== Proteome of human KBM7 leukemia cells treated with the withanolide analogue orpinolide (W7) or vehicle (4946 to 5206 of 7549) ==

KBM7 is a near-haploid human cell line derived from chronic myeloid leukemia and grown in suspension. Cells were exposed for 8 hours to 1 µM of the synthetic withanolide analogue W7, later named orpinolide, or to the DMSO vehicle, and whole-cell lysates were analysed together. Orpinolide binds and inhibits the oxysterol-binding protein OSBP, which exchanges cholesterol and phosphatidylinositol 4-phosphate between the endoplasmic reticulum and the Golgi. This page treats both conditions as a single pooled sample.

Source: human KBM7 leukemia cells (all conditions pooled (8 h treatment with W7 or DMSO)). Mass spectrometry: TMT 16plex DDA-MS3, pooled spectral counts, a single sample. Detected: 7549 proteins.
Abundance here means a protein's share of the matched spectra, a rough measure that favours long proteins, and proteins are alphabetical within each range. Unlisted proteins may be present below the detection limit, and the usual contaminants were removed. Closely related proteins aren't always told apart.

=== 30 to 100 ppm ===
gene name,accession,name
ACE,P12821,Angiotensin-converting enzyme
ACYP1,P07311,Acylphosphatase-1
ADAP1,O75689,Arf-GAP with dual PH domain-containing protein 1
ADCY7,P51828,Adenylate cyclase type 7
AJUBA,Q96IF1,LIM domain-containing protein ajuba
AP1G2,O75843,AP-1 complex subunit gamma-like 2
AP4E1,Q9UPM8,AP-4 complex subunit epsilon-1
ARHGAP12,Q8IWW6,Rho GTPase-activating protein 12
ARHGAP19,Q14CB8,Rho GTPase-activating protein 19
ARHGAP9,Q9BRR9,Rho GTPase-activating protein 9
ARHGEF17,Q96PE2,Rho guanine nucleotide exchange factor 17
ARL6IP1,Q15041,ADP-ribosylation factor-like protein 6-interacting protein 1
ARMC10,Q8N2F6,Armadillo repeat-containing protein 10
ATG2A,Q2TAZ0,Autophagy-related protein 2 homolog A
ATP23,Q9Y6H3,Mitochondrial inner membrane protease ATP23 homolog
ATP5MJ,P56378,"ATP synthase F(0) complex subunit j, mitochondrial"
ATP6V1G1,O75348,V-type proton ATPase subunit G 1
B3GAT3,O94766,Galactosylgalactosylxylosylprotein 3-beta-glucuronosyltransferase 3
BCKDHB,P21953,"2-oxoisovalerate dehydrogenase subunit beta, mitochondrial"
BCL10,O95999,B-cell lymphoma/leukemia 10
BCLAF3,A2AJT9,BCLAF1 and THRAP3 family member 3
BLOC1S5,Q8TDH9,Biogenesis of lysosome-related organelles complex 1 subunit 5
BRAF,P15056,Serine/threonine-protein kinase B-raf
C12orf57,Q99622,Protein C10
C19orf25,Q9UFG5,UPF0449 protein C19orf25
C1orf198,Q9H425,Uncharacterized protein C1orf198
CADM4,Q8NFZ8,Cell adhesion molecule 4
CASP1,P29466,Caspase-1
CBR3,O75828,Carbonyl reductase [NADPH] 3
CCDC85C,A6NKD9,Coiled-coil domain-containing protein 85C
CCDC91,Q7Z6B0,Coiled-coil domain-containing protein 91
CD300A,Q9UGN4,CMRF35-like molecule 8
CD86,P42081,T-lymphocyte activation antigen CD86
CDCA7,Q9BWT1,Cell division cycle-associated protein 7
CENPH,Q9H3R5,Centromere protein H
CEP76,Q8TAP6,Centrosomal protein of 76 kDa
CHML,P26374,Rab proteins geranylgeranyltransferase component A 2
CHMP1A,Q9HD42,Charged multivesicular body protein 1a
CIP2A,Q8TCG1,Protein CIP2A
CLCN7,P51798,H(+)/Cl(-) exchange transporter 7
CLK1,P49759,Dual specificity protein kinase CLK1
CMC2,Q9NRP2,COX assembly mitochondrial protein 2 homolog
CNNM4,Q6P4Q7,Metal transporter CNNM4
CNTLN,Q9NXG0,Centlein
COMMD4,Q9H0A8,COMM domain-containing protein 4
COMMD7,Q86VX2,COMM domain-containing protein 7
COQ5,Q5HYK3,"2-methoxy-6-polyprenyl-1,4-benzoquinol methylase, mitochondrial"
CPAP,Q9HC77,Centrosomal P4.1-associated protein
CPNE2,Q96FN4,Copine-2
CRYZL1,O95825,Quinone oxidoreductase-like protein 1
CTNNB1,P35222,Catenin beta-1
CTSV,O60911,Cathepsin L2
CUTC,Q9NTM9,Copper homeostasis protein cutC homolog
CXADR,P78310,Coxsackievirus and adenovirus receptor
CYTH4,Q9UIA0,Cytohesin-4
DAG1,Q14118,Dystroglycan 1
DAZAP1,Q96EP5,DAZ-associated protein 1
DCUN1D3,Q8IWE4,DCN1-like protein 3
DDX60L,Q5H9U9,Probable ATP-dependent RNA helicase DDX60-like
DENND4B,O75064,DENN domain-containing protein 4B
DEPDC1B,Q8WUY9,DEP domain-containing protein 1B
DHRS7B,Q6IAN0,Dehydrogenase/reductase SDR family member 7B
DMD,P11532,Dystrophin
DNAJC1,Q96KC8,DnaJ homolog subfamily C member 1
DPY30,Q9C005,Protein dpy-30 homolog
DUS2,Q9NX74,tRNA-dihydrouridine(20) synthase [NAD(P)+]-like
DUSP12,Q9UNI6,Dual specificity protein phosphatase 12
E2F6,O75461,Transcription factor E2F6
EEF1AKMT2,Q5JPI9,EEF1A lysine methyltransferase 2
EFNB1,P98172,Ephrin-B1
EI24,O14681,Etoposide-induced protein 2.4 homolog
EOGT,Q5NDL2,EGF domain-specific O-linked N-acetylglucosamine transferase
ERF,P50548,ETS domain-containing transcription factor ERF
EXOSC1,Q9Y3B2,Exosome complex component CSL4
FAM111B,Q6SJ93,Serine protease FAM111B
FAM120C,Q9NX05,Constitutive coactivator of PPAR-gamma-like protein 2
FAM177A1,Q8N128,Protein FAM177A1
FARS2,O95363,"Phenylalanine--tRNA ligase, mitochondrial"
FAT1,Q14517,Protocadherin Fat 1
FIBP,O43427,Acidic fibroblast growth factor intracellular-binding protein
FKBPL,Q9UIM3,FK506-binding protein-like
FLCN,Q8NFG4,Folliculin
GALNT6,Q8NCL4,Polypeptide N-acetylgalactosaminyltransferase 6
GALT,P07902,Galactose-1-phosphate uridylyltransferase
GBA2,Q9HCG7,Non-lysosomal glucosylceramidase
GDAP1,Q8TB36,Ganglioside-induced differentiation-associated protein 1
GDAP2,Q9NXN4,Ganglioside-induced differentiation-associated protein 2
GEMIN8,Q9NWZ8,Gem-associated protein 8
GGT1,P19440,Glutathione hydrolase 1 proenzyme
GGT5,P36269,Glutathione hydrolase 5 proenzyme
GINS1,Q14691,DNA replication complex GINS protein PSF1
GLUL,P15104,Glutamine synthetase
GNPDA1,P46926,Glucosamine-6-phosphate deaminase 1
GPR107,Q5VW38,Protein GPR107
GTF2A1,P52655,Transcription initiation factor IIA subunit 1
GTF2H1,P32780,General transcription factor IIH subunit 1
HARS2,P49590,"Histidine--tRNA ligase, mitochondrial"
HDAC4,P56524,Histone deacetylase 4
HDAC5,Q9UQL6,Histone deacetylase 5
HDDC2,Q7Z4H3,5'-deoxynucleotidase HDDC2
HIKESHI,Q53FT3,Protein Hikeshi
HLA-E,P13747,"HLA class I histocompatibility antigen, alpha chain E"
HPS1,Q92902,BLOC-3 complex member HPS1
HSBP1,O75506,Heat shock factor-binding protein 1
IBA57,Q5T440,"Iron-sulfur cluster assembly factor IBA57, mitochondrial"
IBTK,Q9P2D0,Inhibitor of Bruton tyrosine kinase
IFT172,Q9UG01,Intraflagellar transport protein 172 homolog
ING1,Q9UK53,Inhibitor of growth protein 1
ISCU,Q9H1K1,Iron-sulfur cluster assembly enzyme ISCU
JUNB,P17275,Transcription factor JunB
KANK1,Q14678,KN motif and ankyrin repeat domain-containing protein 1
KAT14,Q9H8E8,Cysteine-rich protein 2-binding protein
KAT2A,Q92830,Histone acetyltransferase KAT2A
KCNAB2,Q13303,Voltage-gated potassium channel subunit beta-2
KCTD9,Q7L273,BTB/POZ domain-containing protein KCTD9
KIF18A,Q8NI77,Kinesin-like protein KIF18A
KIF26B,Q2KJY2,Kinesin-like protein KIF26B
L3MBTL3,Q96JM7,Lethal(3)malignant brain tumor-like protein 3
LGALS9C,Q6DKI2,Galectin-9C
LIX1L,Q8IVB5,LIX1-like protein
LLPH,Q9BRT6,Protein LLP homolog
LRIF1,Q5T3J3,Ligand-dependent nuclear receptor-interacting factor 1
LRP1,Q07954,Prolow-density lipoprotein receptor-related protein 1
LSR,Q86X29,Lipolysis-stimulated lipoprotein receptor
MAP3K1,Q13233,Mitogen-activated protein kinase kinase kinase 1
MAP3K15,Q6ZN16,Mitogen-activated protein kinase kinase kinase 15
MAPK8,P45983,Mitogen-activated protein kinase 8
MAPK9,P45984,Mitogen-activated protein kinase 9
MAST3,O60307,Microtubule-associated serine/threonine-protein kinase 3
MCRIP2,Q9BUT9,MAPK regulated corepressor interacting protein 2
MED16,Q9Y2X0,Mediator of RNA polymerase II transcription subunit 16
MED4,Q9NPJ6,Mediator of RNA polymerase II transcription subunit 4
METTL15,A6NJ78,12S rRNA N(4)-cytidine methyltransferase METTL15
MFGE8,Q08431,Lactadherin
MFHAS1,Q9Y4C4,Malignant fibrous histiocytoma-amplified sequence 1
MGAT2,Q10469,"Alpha-1,6-mannosyl-glycoprotein 2-beta-N-acetylglucosaminyltransferase"
MIER3,Q7Z3K6,Mesoderm induction early response protein 3
MITD1,Q8WV92,MIT domain-containing protein 1
MLST8,Q9BVC4,Target of rapamycin complex subunit LST8
MOB3A,Q96BX8,MOB kinase activator 3A
MPHOSPH6,Q99547,M-phase phosphoprotein 6
MRPL17,Q9NRX2,Large ribosomal subunit protein bL17m
MRPL4,Q9BYD3,Large ribosomal subunit protein uL4m
MRPL42,Q9Y6G3,Large ribosomal subunit protein mL42
MRPS16,Q9Y3D3,Small ribosomal subunit protein bS16m
MTFR1L,Q9H019,Mitochondrial fission regulator 1-like
MTFR2,Q6P444,Mitochondrial fission regulator 2
MYL3,P08590,Myosin light chain 3
NDUFAF7,Q7L592,"Protein arginine methyltransferase NDUFAF7, mitochondrial"
NDUFB4,O95168,NADH dehydrogenase [ubiquinone] 1 beta subcomplex subunit 4
NDUFB6,O95139,NADH dehydrogenase [ubiquinone] 1 beta subcomplex subunit 6
NFYC,Q13952,Nuclear transcription factor Y subunit gamma
NIP7,Q9Y221,60S ribosome subunit biogenesis protein NIP7 homolog
NISCH,Q9Y2I1,Nischarin
NPM3,O75607,Nucleoplasmin-3
NPRL3,Q12980,GATOR1 complex protein NPRL3
NRF1,Q16656,Nuclear respiratory factor 1
NRROS,Q86YC3,Transforming growth factor beta activator LRRC33
NSUN4,Q96CB9,5-cytosine rRNA methyltransferase NSUN4
NUDT12,Q9BQG2,NAD-capped RNA hydrolase NUDT12
NUDT3,O95989,Diphosphoinositol polyphosphate phosphohydrolase 1
NUDT9,Q9BW91,"ADP-ribose pyrophosphatase, mitochondrial"
OCLN,Q16625,Occludin
PAGR1,Q9BTK6,PAXIP1-associated glutamate-rich protein 1
PALLD,Q8WX93,Palladin
PARVG,Q9HBI0,Gamma-parvin
PCBD1,P61457,Pterin-4-alpha-carbinolamine dehydratase
PDCD2L,Q9BRP1,Programmed cell death protein 2-like
PDCD7,Q8N8D1,Programmed cell death protein 7
PEX1,O43933,Peroxisomal ATPase PEX1
PGK2,P07205,Phosphoglycerate kinase 2
PHF23,Q9BUL5,PHD finger protein 23
PHYKPL,Q8IUZ5,5-phosphohydroxy-L-lysine phospho-lyase
PIBF1,Q8WXW3,Progesterone-induced-blocking factor 1
PIP4K2A,P48426,Phosphatidylinositol 5-phosphate 4-kinase type-2 alpha
PKD2,Q13563,Polycystin-2
PLCH1,Q4KWH8,"1-phosphatidylinositol 4,5-bisphosphate phosphodiesterase eta-1"
PLGRKT,Q9HBL7,Plasminogen receptor (KT)
POLR2I,P36954,DNA-directed RNA polymerase II subunit RPB9
POMK,Q9H5K3,Protein O-mannose kinase
PON2,Q15165,Serum paraoxonase/arylesterase 2
POU2F1,P14859,"POU domain, class 2, transcription factor 1"
PPP1CB,P62140,Serine/threonine-protein phosphatase PP1-beta catalytic subunit
PPP1R12B,O60237,Protein phosphatase 1 regulatory subunit 12B
PPP1R35,Q8TAP8,Protein phosphatase 1 regulatory subunit 35
PPP2R5E,Q16537,Serine/threonine-protein phosphatase 2A 56 kDa regulatory subunit epsilon isoform
PRICKLE3,O43900,Prickle planar cell polarity protein 3
PRMT7,Q9NVM4,Protein arginine N-methyltransferase 7
PRTFDC1,Q9NRG1,Phosphoribosyltransferase domain-containing protein 1
PTPN18,Q99952,Tyrosine-protein phosphatase non-receptor type 18
QTRT1,Q9BXR0,Queuine tRNA-ribosyltransferase catalytic subunit 1
RAB18,Q9NP72,Ras-related protein Rab-18
RAB27A,P51159,Ras-related protein Rab-27A
RAB9A,P51151,Ras-related protein Rab-9A
RAP2B,P61225,Ras-related protein Rap-2b
RC3H2,Q9HBD1,Roquin-2
RDH11,Q8TC12,Retinol dehydrogenase 11
REEP5,Q00765,Receptor expression-enhancing protein 5
RENBP,P51606,N-acylglucosamine 2-epimerase
REXO1,Q8N1G1,RNA exonuclease 1 homolog
RPGR,Q92834,X-linked retinitis pigmentosa GTPase regulator
RPP25,Q9BUL9,Ribonuclease P protein subunit p25
RPP40,O75818,Ribonuclease P protein subunit p40
RTN3,O95197,Reticulon-3
RUNX3,Q13761,Runt-related transcription factor 3
SATB2,Q9UPW6,DNA-binding protein SATB2
SCAI,Q8N9R8,Protein SCAI
SDHC,Q99643,"Succinate dehydrogenase cytochrome b560 subunit, mitochondrial"
SESN1,Q9Y6P5,Sestrin-1
SESTD1,Q86VW0,SEC14 domain and spectrin repeat-containing protein 1
SGF29,Q96ES7,SAGA-associated factor 29
SGSM3,Q96HU1,Small G protein signaling modulator 3
SIGLEC6,O43699,Sialic acid-binding Ig-like lectin 6
SKI,P12755,Ski oncogene
SLC25A10,Q9UBX3,Mitochondrial dicarboxylate carrier
SLC25A22,Q9H936,Mitochondrial glutamate carrier 1
SLC2A1,P11166,"Solute carrier family 2, facilitated glucose transporter member 1"
SP3,Q02447,Transcription factor Sp3
SPAG1,Q07617,Sperm-associated antigen 1
SPC25,Q9HBM1,Kinetochore protein Spc25
SRP19,P09132,Signal recognition particle 19 kDa protein
STAM2,O75886,Signal transducing adapter molecule 2
SUMO2,P61956,Small ubiquitin-related modifier 2
SUOX,P51687,"Sulfite oxidase, mitochondrial"
SYTL1,Q8IYJ3,Synaptotagmin-like protein 1
TAB3,Q8N5C8,TGF-beta-activated kinase 1 and MAP3K7-binding protein 3
TAF3,Q5VWG9,Transcription initiation factor TFIID subunit 3
TAPBPL,Q9BX59,Tapasin-related protein
TARS3,A2RTX5,"Threonine--tRNA ligase 2, cytoplasmic"
TESC,Q96BS2,Calcineurin B homologous protein 3
TEX264,Q9Y6I9,Testis-expressed protein 264
TFE3,P19532,Transcription factor E3
TMA7,Q9Y2S6,Translation machinery-associated protein 7
TMEM259,Q4ZIN3,Membralin
TNFRSF10A,O00220,Tumor necrosis factor receptor superfamily member 10A
TNFRSF8,P28908,Tumor necrosis factor receptor superfamily member 8
TNIP1,Q15025,TNFAIP3-interacting protein 1
TRIM32,Q13049,E3 ubiquitin-protein ligase TRIM32
TRIM71,Q2Q1W2,E3 ubiquitin-protein ligase TRIM71
TRIT1,Q9H3H1,tRNA dimethylallyltransferase
TSPAN3,O60637,Tetraspanin-3
TWNK,Q96RR1,Twinkle mtDNA helicase
UBE2E1,P51965,Ubiquitin-conjugating enzyme E2 E1
UBL4A,P11441,Ubiquitin-like protein 4A
UGGT2,Q9NYU1,UDP-glucose:glycoprotein glucosyltransferase 2
UNC93B1,Q9H1C4,Protein unc-93 homolog B1
VPS25,Q9BRG1,Vacuolar protein-sorting-associated protein 25
WDFY1,Q8IWB7,WD repeat and FYVE domain-containing protein 1
WDR83,Q9BRX9,WD repeat domain-containing protein 83
WDSUB1,Q8N9V3,"WD repeat, SAM and U-box domain-containing protein 1"
WWP1,Q9H0M0,NEDD4-like E3 ubiquitin-protein ligase WWP1
ZC4H2,Q9NQZ6,Zinc finger C4H2 domain-containing protein
ZCCHC17,Q9NP64,Zinc finger CCHC domain-containing protein 17
ZFAND5,O76080,AN1-type zinc finger protein 5
ZNF131,P52739,Zinc finger protein 131
ZNF146,Q15072,Zinc finger protein OZF
ZNF518A,Q6AHZ1,Zinc finger protein 518A
ZNF574,Q6ZN55,Zinc finger protein 574
ZNF654,Q8IZM8,Zinc finger protein 654
ZNF768,Q9H5H4,Zinc finger protein 768
ZRSR2,Q15696,U2 small nuclear ribonucleoprotein auxiliary factor 35 kDa subunit-related protein 2